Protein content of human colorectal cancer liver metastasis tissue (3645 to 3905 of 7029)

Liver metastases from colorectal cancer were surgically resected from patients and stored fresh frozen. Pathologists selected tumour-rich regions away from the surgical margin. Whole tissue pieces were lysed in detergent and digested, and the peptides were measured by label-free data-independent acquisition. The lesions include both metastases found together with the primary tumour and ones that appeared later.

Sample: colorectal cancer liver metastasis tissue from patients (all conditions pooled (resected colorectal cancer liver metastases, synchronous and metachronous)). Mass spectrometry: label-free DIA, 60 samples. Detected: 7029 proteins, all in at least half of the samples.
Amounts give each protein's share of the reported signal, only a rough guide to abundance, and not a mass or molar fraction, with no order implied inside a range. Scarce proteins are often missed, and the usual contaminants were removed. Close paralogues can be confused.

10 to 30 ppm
gene	description
A1CF	APOBEC1 complementation factor
ACSM3	Acyl-coenzyme A synthetase ACSM3, mitochondrial
ADA	Adenosine deaminase
ADNP	Activity-dependent neuroprotector homeobox protein
AFAP1	Actin filament-associated protein 1
AHCTF1	Protein ELYS
AHCYL2	Adenosylhomocysteinase 3
ALG11	GDP-Man:Man(3)GlcNAc(2)-PP-Dol alpha-1,2-mannosyltransferase
ANKRD44/ANKRD28	Serine/threonine-protein phosphatase 6 regulatory ankyrin repeat subunit B
ANO10	Anoctamin-10
APIP	Methylthioribulose-1-phosphate dehydratase
ARFGAP3	ADP-ribosylation factor GTPase-activating protein 3
ARFGEF1	Brefeldin A-inhibited guanine nucleotide-exchange protein 1
ARHGAP9	Rho GTPase-activating protein 9
ARHGEF6	Rho guanine nucleotide exchange factor 6
ARMC8	Armadillo repeat-containing protein 8
ATE1	Arginyl-tRNA--protein transferase 1
ATL2	Atlastin-2
ATRN	Attractin
BABAM2	BRISC and BRCA1-A complex member 2
BAK1	Bcl-2 homologous antagonist/killer
BCAM	Basal cell adhesion molecule
BHMT2	S-methylmethionine--homocysteine S-methyltransferase BHMT2
BMP8B/BMP8A	Bone morphogenetic protein 8B
BRD4	Bromodomain-containing protein 4
BUD31	Protein BUD31 homolog
C17orf75	Protein Njmu-R1
CACNA2D1	Voltage-dependent calcium channel subunit alpha-2/delta-1
CASP4	Caspase-4
CAVIN3	Caveolae-associated protein 3
CCDC168	Leucine-rich repeat transmembrane protein CCDC168
CCDC80	Coiled-coil domain-containing protein 80
CDC73	Parafibromin
CDH2	Cadherin-2
CDKN2AIP	CDKN2A-interacting protein
CEBPZ	CCAAT/enhancer-binding protein zeta
CELF2	CUGBP Elav-like family member 2
CERT1	Ceramide transfer protein
CFDP1	Craniofacial development protein 1
CKMT2	Creatine kinase S-type, mitochondrial
CLASP1	CLIP-associating protein 1
CLCC1	Chloride channel CLIC-like protein 1
CLMN	Calmin
CNNM4	Metal transporter CNNM4
COBLL1	Cordon-bleu protein-like 1
COG1	Conserved oligomeric Golgi complex subunit 1
COG2	Conserved oligomeric Golgi complex subunit 2
COMMD4	COMM domain-containing protein 4
COPS7A	COP9 signalosome complex subunit 7a
COPS7B	COP9 signalosome complex subunit 7b
CRLF3	Cytokine receptor-like factor 3
CRYZL1	Quinone oxidoreductase-like protein 1
CUTA	Protein CutA
CYBC1	Cytochrome b-245 chaperone 1
DCAF8	DDB1- and CUL4-associated factor 8
DCAKD	Dephospho-CoA kinase domain-containing protein
DCTN3	Dynactin subunit 3
DDB2	DNA damage-binding protein 2
DDX10	Probable ATP-dependent RNA helicase DDX10
DDX47	Probable ATP-dependent RNA helicase DDX47
DDX56	Probable ATP-dependent RNA helicase DDX56
DGKA	Diacylglycerol kinase alpha
DGUOK	Deoxyguanosine kinase, mitochondrial
DNAJB4	DnaJ homolog subfamily B member 4
DNAJC2	DnaJ homolog subfamily C member 2
DOCK11	Dedicator of cytokinesis protein 11
DOCK2	Dedicator of cytokinesis protein 2
DOCK8	Dedicator of cytokinesis protein 8
DPF2/DPF1/DPF3/…	Zinc finger protein ubi-d4
DPM3	Dolichol-phosphate mannosyltransferase subunit 3
EBNA1BP2	Probable rRNA-processing protein EBP2
EDC3	Enhancer of mRNA-decapping protein 3
EED	Polycomb protein EED
EHD3	EH domain-containing protein 3
EIF4G3	Eukaryotic translation initiation factor 4 gamma 3
ENGASE	Cytosolic endo-beta-N-acetylglucosaminidase
EPN1	Epsin-1
ERC1	ELKS/Rab6-interacting/CAST family member 1
ERCC5	DNA excision repair protein ERCC-5
EXOSC10	Exosome complex component 10
EXOSC4	Exosome complex component RRP41
EXOSC6	Exosome complex component MTR3
EXOSC7	Exosome complex component RRP42
EXOSC9	Exosome complex component RRP45
F7	Coagulation factor VII
FAF1	FAS-associated factor 1
FAM114A2	Protein FAM114A2
FAM210A	Protein FAM210A
FAM83H	Protein FAM83H
FAM91A1	Protein FAM91A1
FCGR2A/FCGR2B/FCGR2C	Low affinity immunoglobulin gamma Fc region receptor II-a
FCHO2	F-BAR domain only protein 2
FUCA2	Plasma alpha-L-fucosidase
GALNT1/GALNT13	Polypeptide N-acetylgalactosaminyltransferase 1
GATAD2A	Transcriptional repressor p66-alpha
GGA2	ADP-ribosylation factor-binding protein GGA2
GGACT	Gamma-glutamylaminecyclotransferase
GLYAT	Glycine N-acyltransferase
GNG2	Guanine nucleotide-binding protein G(I)/G(S)/G(O) subunit gamma-2
GOLGA7B/GOLGA7	Golgin subfamily A member 7B
GPKOW	G-patch domain and KOW motifs-containing protein
GSK3B	Glycogen synthase kinase-3 beta
GTF2F1	General transcription factor IIF subunit 1
GTPBP6	Putative GTP-binding protein 6
HECTD3	E3 ubiquitin-protein ligase HECTD3
IDUA	Alpha-L-iduronidase
IGKV1-16	Immunoglobulin kappa variable 1-16
IGLV2-18	Immunoglobulin lambda variable 2-18
IMP4	U3 small nucleolar ribonucleoprotein protein IMP4
IMPDH1	Inosine-5'-monophosphate dehydrogenase 1
ITGAL	Integrin alpha-L
ITGB3	Integrin beta-3
JPT2	Jupiter microtubule associated homolog 2
KDM3B	Lysine-specific demethylase 3B
KIAA2013	Uncharacterized protein KIAA2013
LEFTY1	Left-right determination factor 1
LGALS8	Galectin-8
LPCAT1	Lysophosphatidylcholine acyltransferase 1
LRRFIP2	Leucine-rich repeat flightless-interacting protein 2
LSM14A	Protein LSM14 homolog A
MAN1C1	Mannosyl-oligosaccharide 1,2-alpha-mannosidase IC
MAP2K4	Dual specificity mitogen-activated protein kinase kinase 4
MAP3K20	Mitogen-activated protein kinase kinase kinase 20
MARS2	Methionine--tRNA ligase, mitochondrial
MCAT	Malonyl-CoA-acyl carrier protein transacylase, mitochondrial
MDP1	Magnesium-dependent phosphatase 1
MFSD10	Major facilitator superfamily domain-containing protein 10
MGMT	Methylated-DNA--protein-cysteine methyltransferase
MIA2	Melanoma inhibitory activity protein 2
MMP11	Stromelysin-3
MOB2	MOB kinase activator 2
MON2	Protein MON2 homolog
MORF4L2	Mortality factor 4-like protein 2
MOSPD2	Motile sperm domain-containing protein 2
MOV10	Helicase MOV-10
MRPL20	Large ribosomal subunit protein bL20m
MSH2	DNA mismatch repair protein Msh2
MSMO1	Methylsterol monooxygenase 1
MT-ND1	NADH-ubiquinone oxidoreductase chain 1
MT-ND2	NADH-ubiquinone oxidoreductase chain 2
MT-ND5	NADH-ubiquinone oxidoreductase chain 5
MVK	Mevalonate kinase
MX2	Interferon-induced GTP-binding protein Mx2
MYCBP2	E3 ubiquitin-protein ligase MYCBP2
NAAA	N-acylethanolamine-hydrolyzing acid amidase
NACC1	Nucleus accumbens-associated protein 1
NADK	NAD kinase
NBEAL2	Neurobeachin-like protein 2
NELFA	Negative elongation factor A
NIP7	60S ribosome subunit biogenesis protein NIP7 homolog
NMRAL1	NmrA-like family domain-containing protein 1
NPC1	NPC intracellular cholesterol transporter 1
NRF1	Nuclear respiratory factor 1
NUBPL	Iron-sulfur cluster transfer protein NUBPL
NUP58	Nucleoporin p58/p45
NXF1	Nuclear RNA export factor 1
OSBPL3	Oxysterol-binding protein-related protein 3
OXSM	3-oxoacyl-[acyl-carrier-protein] synthase, mitochondrial
P0DOX3	Immunoglobulin delta heavy chain
PAF1	RNA polymerase II-associated factor 1 homolog
PARN	Poly(A)-specific ribonuclease PARN
PARP14	Protein mono-ADP-ribosyltransferase PARP14
PEX6	Peroxisomal ATPase PEX6
PI4K2A	Phosphatidylinositol 4-kinase type 2-alpha
PIGS	GPI-anchor transamidase component PIGS
PIK3CG	Phosphatidylinositol 4,5-bisphosphate 3-kinase catalytic subunit gamma isoform
PKN2	Serine/threonine-protein kinase N2
PLAUR	Urokinase plasminogen activator surface receptor
PLCG2	1-phosphatidylinositol 4,5-bisphosphate phosphodiesterase gamma-2
PLXDC2	Plexin domain-containing protein 2
PNKP	Bifunctional polynucleotide phosphatase/kinase
POLR1G	DNA-directed RNA polymerase I subunit RPA34
PPIE	Peptidyl-prolyl cis-trans isomerase E
PPP4R3A	Serine/threonine-protein phosphatase 4 regulatory subunit 3A
PRKAB1/PRKAB2	5'-AMP-activated protein kinase subunit beta-1
PRKG1	cGMP-dependent protein kinase 1
PTPRA	Receptor-type tyrosine-protein phosphatase alpha
PWP2	Periodic tryptophan protein 2 homolog
PXMP2	Peroxisomal membrane protein 2
Q6ZSR9	Uncharacterized protein FLJ45252
RAB29	Ras-related protein Rab-7L1
RAB34	Ras-related protein Rab-34
RBM15	RNA-binding protein 15
RBM26	RNA-binding protein 26
RCC1L	RCC1-like G exchanging factor-like protein
RDH10	Retinol dehydrogenase 10
RELCH	RAB11-binding protein RELCH
REPS1	RalBP1-associated Eps domain-containing protein 1
RFC5	Replication factor C subunit 5
RFT1	Man(5)GlcNAc(2)-PP-dolichol translocation protein RFT1
RNF170	E3 ubiquitin-protein ligase RNF170
RNF20	E3 ubiquitin-protein ligase BRE1A
RPAP3	RNA polymerase II-associated protein 3
RPL7L1	Ribosomal protein uL30-like
SAP30BP	SAP30-binding protein
SCIN	Scinderin
SDHD	Succinate dehydrogenase [ubiquinone] cytochrome b small subunit, mitochondrial
SELENOS	Selenoprotein S
SERF2	Small EDRK-rich factor 2
SH3GLB2	Endophilin-B2
SHC1/SHC4	SHC-transforming protein 1
SIN3A	Paired amphipathic helix protein Sin3a
SLC12A7	Solute carrier family 12 member 7
SLC27A3	Long-chain fatty acid transport protein 3
SLC2A2	Solute carrier family 2, facilitated glucose transporter member 2
SLC33A1	Acetyl-coenzyme A transporter 1
SLC35A4	SLC35A4 upstream open reading frame protein
SLC5A1	Sodium/glucose cotransporter 1
SLC66A3	Solute carrier family 66 member 3
SNCA	Alpha-synuclein
SOWAHC	Ankyrin repeat domain-containing protein SOWAHC
SPATS2L	SPATS2-like protein
SPINT1	Kunitz-type protease inhibitor 1
SPTBN2	Spectrin beta chain, non-erythrocytic 2
STAM2	Signal transducing adapter molecule 2
STRN3	Striatin-3
STX18	Syntaxin-18
STX3	Syntaxin-3
SUMF1	Formylglycine-generating enzyme
TAOK3	Serine/threonine-protein kinase TAO3
TBC1D2	TBC1 domain family member 2A
TBC1D5	TBC1 domain family member 5
TBCE	Tubulin-specific chaperone E
TEX10	Testis-expressed protein 10
THOC3	THO complex subunit 3
TIMM17B	Mitochondrial import inner membrane translocase subunit Tim17-B
TIMM22	Mitochondrial import inner membrane translocase subunit Tim22
TIMMDC1	Complex I assembly factor TIMMDC1, mitochondrial
TJP3	Tight junction protein ZO-3
TLN2	Talin-2
TMC4	Voltage-gated chloride channel TMC4
TMEM106B	Transmembrane protein 106B
TMEM230	Transmembrane protein 230
TMPRSS2	Transmembrane protease serine 2
TMUB1	Transmembrane and ubiquitin-like domain-containing protein 1
TRIM2	Tripartite motif-containing protein 2
TRIR	Telomerase RNA component interacting RNase
TSR1	Pre-rRNA-processing protein TSR1 homolog
TUBGCP2	Gamma-tubulin complex component 2
UBE2O	(E3-independent) E2 ubiquitin-conjugating enzyme
UBQLN2	Ubiquilin-2
UBQLN4	Ubiquilin-4
UBXN6	UBX domain-containing protein 6
UFSP2	Ufm1-specific protease 2
UNC119B/UNC119	Protein unc-119 homolog B
UNC13D	Protein unc-13 homolog D
UPP1	Uridine phosphorylase 1
UQCC1	Ubiquinol-cytochrome c reductase complex assembly factor 1
VMP1	Vacuole membrane protein 1
VNN1	Pantetheinase
VPS33B	Vacuolar protein sorting-associated protein 33B
VPS51	Vacuolar protein sorting-associated protein 51 homolog
VRK1	Serine/threonine-protein kinase VRK1
VSNL1	Visinin-like protein 1
WDR13	WD repeat-containing protein 13
WDR3	WD repeat-containing protein 3
WDR48	WD repeat-containing protein 48
WDR82	WD repeat-containing protein 82
WIPF1	WAS/WASL-interacting protein family member 1
XAB2	Pre-mRNA-splicing factor SYF1
YES1	Tyrosine-protein kinase Yes